## dcyD D-cysteine desulfhydrase in Escherichia coli

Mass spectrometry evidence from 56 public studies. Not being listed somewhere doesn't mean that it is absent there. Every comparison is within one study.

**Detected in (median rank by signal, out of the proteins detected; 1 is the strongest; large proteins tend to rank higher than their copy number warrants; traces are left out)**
biofilm; rank 650 of 2100 (2 studies, 640 to 660)
cultured cells; rank 700 of 1800 (46 studies, middle half 520 to 830)
cultured cells (Escherichia coli with Escherichia phage hildybeyeler); rank 900 of 2400 (1 study)
adhered cells; rank 710 of 1000 (1 study)
biofilm (Proteus mirabilis with Escherichia coli); rank 1600 of 5300 (1 study)
biofilm (Proteus mirabilis with Escherichia coli with Enterococcus faecalis); rank 1900 of 5700 (1 study)
cultured cells (Escherichia coli with Escherichia virus T7); rank 1300 of 2700 (1 study)

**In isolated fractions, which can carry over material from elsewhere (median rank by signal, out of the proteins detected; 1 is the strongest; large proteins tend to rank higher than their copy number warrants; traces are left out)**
cultured cells, soluble high molecular weight fraction; rank 270 of 1800 (1 study)
cultured cells, insoluble fraction; rank 620 of 2200 (1 study)
cultured cells, soluble fraction; rank 610 of 2100 (1 study)

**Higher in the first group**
Escherichia coli K-12 cells; editing-deficient IleRS vs wild-type IleRS, both with clpB deletion and valine added: 1.5x (n=4)
Escherichia coli K-12 cells; editing-deficient IleRS vs wild-type IleRS, both with clpB deletion and norvaline added: 1.5x (n=4)
Escherichia coli K-12 cells; norvaline added vs no addition, editing-deficient IleRS: 1.6x (n=4)
Escherichia coli MG1655 cultures grown to mid-log phase; rpoB H526Y mutant vs wild type: 2.1x (n=3)
Escherichia coli MG1655 cultures grown to mid-log phase; relA spoT double mutant vs wild type: 2x (n=3)
Escherichia coli K-12 DH5α cells grown in M9LB medium; early stationary phase vs exponential phase: 1.3x (n=3)
Escherichia coli K-12 MG1655 cells grown in Gutnick minimal medium and nitrogen-starved for 24 h; hfq deletion vs wild type: 1.7x (n=3)
Escherichia coli ATCC 25922 grown to early stationary phase in Mueller-Hinton broth; nitroxoline-resistant mutant M1 vs wild type: 1.6x (n=4)
engineered formatotrophic Escherichia coli K4 strains carrying the mevalonate pathway plasmid; evolved K4Me1 vs K4e parental strain, during mevalonate production: 1.7x (n=4)
engineered formatotrophic Escherichia coli K4 strains; K4M* strain vs K4e parental strain: 1.6x (n=3)
engineered formatotrophic Escherichia coli K4 strains; evolved K4Me1 vs K4e parental strain: 2.1x (n=3)
engineered formatotrophic Escherichia coli K4 strains; evolved K4Me2 vs K4e parental strain: 2.1x (n=3)

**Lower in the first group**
biofilms of Escherichia coli strain Ec223; TMN vs water control: 1.7x (n=4)
Escherichia coli K-12 MG1655 cells grown in MOPS glucose minimal medium; aerobic vs anaerobic growth, wild type: 1.7x (n=3)
Escherichia coli K-12 cells growing in LB; 90 min outgrowth vs stationary phase (0 min): 5.7x (n=2)
Escherichia coli BW25113 cells grown anaerobically in LB with nitrate; tusA deletion vs wild type: 1.6x (n=3)
Escherichia coli BW25113 cells grown in M9 minimal medium; glucose plus casamino acids vs glucose only, wild type: 2.6x (n=3)
Escherichia coli BW25113 cells grown in M9 minimal medium; glucose plus casamino acids vs glucose only, argR deletion: 2.3x (n=3)
Escherichia coli cells grown in M9 minimal medium; glucose plus casamino acids vs glucose only, strain LY177: 2.8x (n=3)
Escherichia coli BW25113 cells grown in Mueller Hinton broth, exponential phase; tolC ybjP double deletion vs wild type, exponential phase: 2.4x (n=3)
Escherichia coli BW25113 cells grown in Mueller Hinton broth, stationary phase; tolC ybjP double deletion vs wild type, stationary phase: 1.7x (n=3)

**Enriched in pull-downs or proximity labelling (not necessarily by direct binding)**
probe-labelled proteins enriched from live Escherichia coli K12 ΔpdxJ cells; PL7 probe enrichment vs DMSO: 2x (n=3)
probe-labelled proteins enriched from live Escherichia coli K12 ΔpdxJ cells; PL11 probe enrichment vs DMSO: 3.7x (n=3)
probe-labelled proteins enriched from live Escherichia coli K12 ΔpdxJ cells; PL15 probe enrichment vs DMSO: 31x (n=3)